Homo sapiens ELP1, Elongator complex protein 1 (entries 1 to 246 of 740)

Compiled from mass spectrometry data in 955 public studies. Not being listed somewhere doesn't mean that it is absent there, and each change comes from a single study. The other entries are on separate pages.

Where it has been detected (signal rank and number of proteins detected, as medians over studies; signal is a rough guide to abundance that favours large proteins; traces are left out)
• D283 Med cells	#420 of 9600 (1 study)
• cultured breast cell line	#420 of 6900 (1 study)
• brain organoids (Homo sapiens with Oropouche virus)	#480 of 5200 (1 study)
• SNU-423 cells	#540 of 6600 (1 study)
• low-grade serous ovarian cancer cells	#390 of 3400 (1 study)
• cervical squamous cell carcinoma cells	#620 of 6300 (1 study)
• Huh7 xenograft tumor (Homo sapiens with Mus musculus)	#520 of 4400 (1 study)
• stem cell-derived cerebral organoids	#630 of 5600 (1 study)
• urothelial cells	#780 of 7500 (1 study)
• NCI-H1568 cells	#770 of 7200 (1 study)
• MDA-MB-231-LM2 cells	#690 of 5600 (1 study)
• urothelial cells (Homo sapiens with BK polyomavirus)	#800 of 7500 (1 study)
• retinal pigment epithelium	#790 of 7100 (1 study)
• perirhinal cortex	#670 of 4900 (1 study)
• COR-L24 cells	#910 of 8500 (1 study)
• Ewing sarcoma xenograft tumors (Homo sapiens with Mus musculus)	#760 of 5600 (1 study)
• 1321N1 cells	#1100 of 11000 (1 study)
• OCI-Ly1 cells	#920 of 7900 (1 study)
• A549 cells (Homo sapiens with Simian adenovirus Y25 with Severe acute respiratory syndrome coronavirus 2)	#830 of 6400 (1 study)
• Huh7 cells (Homo sapiens with MERS coronavirus)	#880 of 6900 (1 study)
• HCCLM3 cells	#820 of 5800 (1 study)
• LS180 cells	#1200 of 11000 (1 study)
• RC-K8 cells	#1000 of 7800 (1 study)
• NCI-H929 cells	#1100 of 8500 (1 study)
• SK-MEL-239 cells	#810 of 4700 (1 study)
• NALM-6 cells	#1100 of 8100 (1 study)
• kidney tubular epithelial cells	#1200 of 9200 (1 study)
• MCF7-TR cells	#680 of 3100 (1 study)
• SW1710 cells	#620 of 2500 (1 study)
• MEL202 R625G-DEG cells	#1100 of 7900 (1 study)
• 293T cells (Homo sapiens with Severe acute respiratory syndrome coronavirus 2)	#1100 of 7600 (1 study)
• Hep3B2.1-7 cells	#1000 of 6600 (1 study)
• Huh7 cells (Homo sapiens with SARS coronavirus)	#1000 of 6500 (1 study)
• JJN-3 cells	#1200 of 8400 (1 study)
• SNU-C5 cells (Homo sapiens with Escherichia coli)	#1200 of 9100 (1 study)
• stem cell-derived cardiomyocyte aggregates	#830 of 4000 (1 study)
• ovarian clear cell carcinoma cells	#1000 of 6100 (1 study)
• prostate tumor orthograft (Homo sapiens with Mus musculus)	#720 of 3000 (1 study)
• NT2-D1 cells	#920 of 4800 (1 study)
• renal proximal tubular epithelial cells	#1200 of 7500 (1 study)
• SCC13 cells	#890 of 4400 (1 study)
• TEX cells	#1100 of 6800 (1 study)
• A673 cells	#1000 of 5900 (2 studies, 940 to 1200)
• TIG-3 cells	#1100 of 6700 (1 study)
• renal proximal tubular epithelial cells (Homo sapiens with BK polyomavirus)	#1200 of 7500 (1 study)
• fibroblasts (Homo sapiens with human cytomegalovirus)	#1100 of 6600 (1 study)
• bone marrow stromal stem cells	#830 of 3700 (1 study)
• GAMG cells	#1200 of 7000 (2 studies, 1100 to 1300)
• QBI-293 cells	#1200 of 7000 (1 study)
• cultured cancer cells	#1300 of 8300 (1 study)
• CHP-212 cells	#610 of 1900 (1 study)
• RKO cells	#1000 of 5200 (9 studies, middle half 1000 to 1200)
• HepAD38 cells	#940 of 4400 (1 study)
• SNU-C5 cells	#1300 of 8000 (1 study)
• Ewing sarcoma cells	#1200 of 7300 (1 study)
• JeKo-1 cells	#1100 of 5500 (1 study)
• H4 neuroglioma cells	#850 of 3500 (1 study)
• U1 cells (Homo sapiens with Human immunodeficiency virus 1)	#1200 of 6400 (1 study)
• 1BR3-hTERT cells	#1300 of 7400 (1 study)
• HL-60 cells	#1100 of 5400 (5 studies, 510 to 2000)
• iPSC-derived neuronal cells	#1300 of 7600 (1 study)
• SCaBER cells	#1100 of 5400 (1 study)
• placenta barrier model	#1300 of 7000 (1 study)
• bladder cancer cell lines	#1100 of 4900 (1 study)
• vertebra bone marrow	#1100 of 5400 (1 study)
• mammary xenograft tumor (Homo sapiens with Mus musculus)	#1400 of 8100 (1 study)
• iPSC-derived retinal pigment epithelium	#1400 of 7600 (1 study)
• HFFF-TERT fibroblasts (Homo sapiens with Human betaherpesvirus 5)	#1300 of 7000 (2 studies, 1300 to 1400)
• fibroblasts (Homo sapiens with Murine respirovirus)	#1400 of 7300 (1 study)
• 293T cells	#1200 of 5400 (2 studies, 1100 to 1300)
• osteosarcoma cells	#1400 of 7100 (1 study)
• GSC456 glioblastoma stem cells	#1400 of 7000 (1 study)
• EOL-1 cells	#1300 of 5900 (1 study)
• urothelial tumoroids	#1000 of 3800 (1 study)
• CA1 region of hippocampus	#1200 of 5300 (1 study)
• HFFF2 cells (Homo sapiens with Human betaherpesvirus 5)	#1400 of 6800 (1 study)
• RERF-LC-KJ cells	#960 of 3300 (1 study)
• embryonic stem cells	#1400 of 7200 (5 studies, 810 to 3000)
• KBM-7 cells	#1500 of 7500 (1 study)
• THP-1 macrophages (Homo sapiens with Vaccinia virus)	#1400 of 7200 (1 study)
• Huh7 cells	#1400 of 7300 (10 studies, middle half 950 to 2500)
• OVCAR-8 cells	#1300 of 6300 (2 studies, 680 to 2000)
• colon cancer cells	#1300 of 6100 (1 study)
• HFFF-TERT fibroblasts	#1400 of 6900 (2 studies, 1300 to 1500)
• A549 cells (Homo sapiens with Influenza B virus)	#1200 of 5300 (1 study)
• iPSC-derived neural cells	#1600 of 8300 (1 study)
• NB1 cells	#1600 of 8300 (2 studies, 870 to 2300)
• SK-MEL-28 cells	#1800 of 11000 (1 study)
• HFFF-TERT fibroblasts (Homo sapiens with Vaccinia virus)	#1400 of 6900 (2 studies, 1300 to 1600)
• HaCaT cells (Homo sapiens with Human alphaherpesvirus 1)	#1300 of 5800 (1 study)
• K029A cells	#1400 of 6600 (1 study)
• MDA-MB-468 cells	#1400 of 6200 (4 studies, 820 to 2100)
• PLB-985 cells	#1400 of 5900 (1 study)
• Panc 10.05 cells	#1300 of 5500 (1 study)
• OCI-AML5 cells	#1400 of 5900 (1 study)
• naive pluripotent stem cells	#1200 of 4300 (1 study)
• imBMEP-A cells	#1000 of 3500 (1 study)
• entorhinal cortex	#1200 of 4800 (1 study)
• pelvis bone marrow	#1300 of 5500 (1 study)
• HEK293 cells	#1400 of 6000 (46 studies, middle half 1100 to 1800)
• HUVEC-CS cells	#1400 of 5900 (1 study)
• lentoid bodies	#1700 of 8700 (1 study)
• U-87 MG cells	#1600 of 7400 (3 studies, 1300 to 3400)
• pleura	#1400 of 5500 (1 study)
• BLM cells	#1600 of 7700 (1 study)
• dermal microvascular endothelial cells	#1500 of 6700 (2 studies, 1200 to 1800)
• KYSE-270 cells	#1700 of 8300 (1 study)
• mammary epithelial and breast cancer cell lines	#1200 of 4300 (1 study)
• MIA PaCa-2 cells	#1400 of 5600 (10 studies, middle half 1300 to 2100)
• N/TERT keratinocytes	#1300 of 4700 (1 study)
• RS4;11 cells	#1400 of 5800 (1 study)
• giant cell tumor of bone cells	#1600 of 7000 (1 study)
• induced pluripotent stem cells	#1600 of 7500 (16 studies, middle half 1400 to 2000)
• HCT116 cells	#1400 of 5600 (30 studies, middle half 1100 to 1900)
• OCI-AML2 cells	#1400 of 5200 (2 studies, 1300 to 1400)
• HPAC cells	#1500 of 6100 (1 study)
• PSN1 cells	#1800 of 8900 (1 study)
• HFFF2 cells	#1600 of 6700 (1 study)
• Flp-In 293 cells	#1700 of 7700 (1 study)
• iPSC-derived cardiac cells	#1600 of 6800 (1 study)
• KG-1 cells	#1500 of 6000 (1 study)
• SKOV3-IP1 cells	#1500 of 6300 (1 study)
• sperm	#1300 of 4500 (4 studies, 710 to 2600)
• lymphoma cell lines	#1900 of 9100 (1 study)
• MCF7 and T47D cells	#1700 of 7400 (1 study)
• hTERT RPE-1 cells	#1600 of 7100 (3 studies, 1000 to 1900)
• hepatic progenitor cells	#1100 of 3400 (1 study)
• Mono-Mac-6 cells	#1500 of 6000 (1 study)
• T-REx-293 cells	#1600 of 7100 (2 studies, 930 to 2400)
• SNU-387 cells	#1600 of 6300 (2 studies, 380 to 2800)
• SUM159PT cells	#1500 of 5600 (5 studies, 820 to 2400)
• Patu-T cells	#1000 of 2800 (1 study)
• RD cells	#1700 of 7700 (2 studies, 1600 to 1900)
• WM239A cells	#1700 of 7200 (1 study)
• MRC-5 cells (Homo sapiens with Simian adenovirus Y25 with Severe acute respiratory syndrome coronavirus 2)	#1500 of 5900 (1 study)
• MOLT-4 cells	#1500 of 5600 (2 studies)
• 143B cells	#1400 of 4500 (1 study)
• SW620 cells	#1600 of 6700 (4 studies, 1300 to 2300)
• K562 cells	#1600 of 6000 (22 studies, middle half 1100 to 2000)
• embryoid bodies	#1700 of 7200 (1 study)
• synovial membrane	#1700 of 7000 (1 study)
• A549 cells (Homo sapiens with Human adenovirus C serotype 5)	#1500 of 5600 (1 study)
• bone marrow mesenchymal stem cells	#1500 of 5500 (2 studies, 1400 to 1600)
• ML-2 cells	#1500 of 5800 (1 study)
• PNT1A cells	#1500 of 5300 (1 study)
• Flp-In T-REx 293 cells	#1900 of 8300 (1 study)
• KG-1a cells	#1600 of 6000 (1 study)
• A549-hACE2 cells (Homo sapiens with Severe acute respiratory syndrome coronavirus 2)	#1700 of 6700 (1 study)
• UT-7 cells	#1600 of 5900 (1 study)
• mesenchymal stem cells	#1700 of 6900 (2 studies, 1600 to 1800)
• A549 cells	#1700 of 6400 (25 studies, middle half 1400 to 2300)
• MM6 cells	#1600 of 5900 (1 study)
• UM-UC-3 cells	#1300 of 4100 (2 studies, 980 to 1700)
• A549-ACE2 cells (Homo sapiens with Severe acute respiratory syndrome coronavirus 2)	#1600 of 5700 (3 studies, 1200 to 2700)
• HEK293T cells	#1600 of 5500 (42 studies, middle half 1100 to 1900)
• HepG2 cells	#1600 of 6000 (20 studies, middle half 1100 to 1900)
• SK-N-BE(2) cells (Homo sapiens with Human alphaherpesvirus 3)	#1600 of 5600 (1 study)
• HaCaT cells	#1500 of 4900 (6 studies, 1100 to 2300)
• SW480 and SW620 cells	#1300 of 3700 (1 study)
• pancreatic stellate cells	#1400 of 4200 (1 study)
• SIG-M5 cells	#1600 of 5800 (1 study)
• UPMD2 cells	#1200 of 3200 (1 study)
• iPSC-derived midbrain progenitor cells	#1700 of 6700 (1 study)
• A1847 cells	#1400 of 4400 (1 study)
• Huh1 cells	#1600 of 5900 (2 studies, 800 to 2500)
• A549-hACE2 cells	#1700 of 6700 (1 study)
• articular chondrocytes	#1800 of 7200 (1 study)
• A549 cells (Homo sapiens with Influenza A virus)	#1800 of 7100 (4 studies, 1200 to 2500)
• SUIT-2.028 cells	#900 of 1700 (1 study)
• MCF10A cells	#1600 of 5600 (9 studies, middle half 1100 to 1800)
• MO3.13 cells	#1200 of 3200 (1 study)
• BT-549 cells	#1700 of 5900 (4 studies, 790 to 1700)
• A549-ACE2 cells	#1600 of 5700 (3 studies, 1200 to 2600)
• HMC3 cells	#2000 of 8200 (1 study)
• bone marrow reticulocytes	#920 of 1700 (1 study)
• A549 cells (Homo sapiens with Severe acute respiratory syndrome coronavirus 2)	#1400 of 4100 (4 studies, 1300 to 1900)
• T-ALL cells	#1900 of 7500 (1 study)
• NB4 cells	#1700 of 6000 (1 study)
• Expi293F cells	#1300 of 3400 (1 study)
• HEK293A cells	#1500 of 4400 (1 study)
• Jurkat cells	#1800 of 6200 (17 studies, middle half 1500 to 2100)
• SW480 cells	#1800 of 6700 (8 studies, middle half 1600 to 2300)
• HEL92.1.7 cells	#1700 of 5800 (1 study)
• SCC61 cells	#1300 of 3300 (1 study)
• luminal progenitor cells	#1700 of 5800 (1 study)
• HBEC3-KT cells	#1500 of 4600 (1 study)
• PL-21 cells	#1700 of 5700 (1 study)
• NCI-H1975 cells	#1700 of 5500 (2 studies, 1500 to 1800)
• SW1990 cells	#1900 of 7000 (1 study)
• AsPC-1 cells	#1700 of 5300 (2 studies, 1500 to 1900)
• LX-2 cells	#2000 of 7300 (2 studies, 1500 to 2400)
• mesangial cells	#1900 of 6800 (1 study)
• SK-N-BE(2) cells	#1900 of 6600 (2 studies, 1700 to 2000)
• A-498 cells	#1700 of 5300 (2 studies, 1300 to 2100)
• cerebral organoids	#1900 of 6500 (6 studies, 820 to 2800)
• glioma stem cells	#1900 of 7000 (3 studies, 1400 to 2000)
• lung microvascular endothelial cells	#1600 of 4600 (1 study)
• PC-3 and PC-3M cells	#1200 of 2600 (1 study)
• liver sinusoidal endothelial cells	#1900 of 6800 (1 study)
• SH-SY5Y cells	#2000 of 7500 (13 studies, middle half 1600 to 2400)
• trophoblast stem cells	#1700 of 5200 (2 studies, 1200 to 2200)
• pancreatic neuroendocrine neoplasm	#2000 of 7000 (1 study)
• cholangiocytes	#2000 of 7500 (1 study)
• osteoblasts	#2000 of 7100 (1 study)
• glioblastoma stem cells	#1400 of 3400 (1 study)
• pancreatic cancer cells	#2000 of 7000 (2 studies, 1600 to 2300)
• H460 cells	#1900 of 6500 (1 study)
• MelJuSo cells	#1900 of 6700 (1 study)
• glioblastoma cells	#2000 of 7200 (3 studies, 1100 to 2900)
• T24 cells	#1900 of 6400 (2 studies, 1500 to 2300)
• colon organoids	#1700 of 5400 (2 studies, 710 to 2800)
• MFM223 and MDA-MB-231 cells	#2000 of 6900 (1 study)
• HAP1 cells	#2000 of 7000 (12 studies, middle half 1600 to 2200)
• MNT-1 cells	#1800 of 5800 (2 studies, 1100 to 2500)
• MRC-5 cells	#1700 of 4700 (2 studies, 1600 to 1700)
• SD-1 cells	#1800 of 5700 (1 study)
• THP-1 cells (Homo sapiens with Semliki Forest virus)	#1700 of 4900 (1 study)
• DU145 cells	#1900 of 6200 (2 studies, 1600 to 2200)
• MDA-MB-231 cells	#1700 of 5000 (28 studies, middle half 1400 to 2200)
• BJ-5ta cells	#1900 of 6400 (1 study)
• CD34+ hematopoietic stem/progenitor cells	#2000 of 7000 (1 study)
• BxPC-3 cells	#1400 of 3300 (3 studies, 1200 to 1400)
• SW1463 cells	#2200 of 8600 (1 study)
• Huh7 cells (Homo sapiens with Severe acute respiratory syndrome coronavirus 2)	#1900 of 5900 (2 studies, 950 to 2800)
• cardiac organoids	#1800 of 5200 (2 studies, 1500 to 2000)
• Ramos cells	#1600 of 4500 (5 studies, 1200 to 1900)
• WaGa cells (Homo sapiens with Merkel cell polyomavirus)	#1600 of 4200 (1 study)
• OCI-AML3 cells	#1600 of 4300 (3 studies, 1500 to 2400)
• induced neurons	#2000 of 6700 (4 studies, 1600 to 2300)
• C-28/I2 cells	#1500 of 3800 (1 study)
• DAOY cells	#1900 of 5900 (2 studies, 1400 to 2400)
• skeletal muscle	#1500 of 3700 (2 studies, 530 to 2500)
• A375 cells	#1900 of 6100 (11 studies, middle half 1500 to 2400)
• bone marrow plasma cells	#1900 of 5900 (1 study)
• OECM-1 cells	#2000 of 6700 (1 study)
• 22Rv1 cells	#1900 of 5600 (6 studies, 1400 to 2500)
• HPNE cells	#1800 of 4900 (1 study)
• cancer cell lines	#2100 of 6900 (2 studies, 1200 to 3000)
• memory T cells	#1900 of 5500 (1 study)
• hematopoietic stem cells	#1500 of 3500 (1 study)
• CD4+CCR6+ T cells	#1800 of 5000 (1 study)
• U251 cells	#1900 of 5400 (3 studies, 1700 to 2400)
• U2OS cells	#1900 of 5900 (16 studies, middle half 1200 to 2100)
• SK-BR-3 cells	#1900 of 5700 (2 studies, 1100 to 2700)
• Kasumi-1 cells	#1700 of 4500 (3 studies, 1700 to 1900)
• ARPE-19 cells	#2100 of 6600 (2 studies, 1400 to 2700)